Title: TEStin (Human testis-derived transcript) homolog (tes-1), Caenorhabditis elegans

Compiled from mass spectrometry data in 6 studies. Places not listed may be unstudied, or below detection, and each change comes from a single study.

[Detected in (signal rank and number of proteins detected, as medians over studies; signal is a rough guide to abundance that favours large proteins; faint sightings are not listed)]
whole organism [#2100 of 4300 (2 studies, 850 to 3400)]
young adult [#3000 of 5400 (1 study)]

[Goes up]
adult day 12 vs adult day 2, both control RNAi, in whole adult Caenorhabditis elegans worms fed E. coli HT115: 3.2× (n=5)
cisplatin (300 ug/ml, 6 h) vs untreated, in 1-day-old adult Caenorhabditis elegans wild-type worms: 1.7× (n=4)

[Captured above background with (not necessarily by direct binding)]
DAF-16::TurboID pull-down vs control line pull-down, wild-type background, in streptavidin pull-downs of biotinylated proteins from whole Caenorhabditis elegans animals: quantified only in DAF-16 wild type (n=3)
DAF-16::TurboID pull-down in daf-2(e1370) vs control line pull-down, in streptavidin pull-downs of biotinylated proteins from whole Caenorhabditis elegans animals: quantified only in DAF-16 daf-2 (n=3)
UFD-3 TurboID pull-down vs no TurboID control, in streptavidin pull-downs from Caenorhabditis elegans worms: 18× (n=3)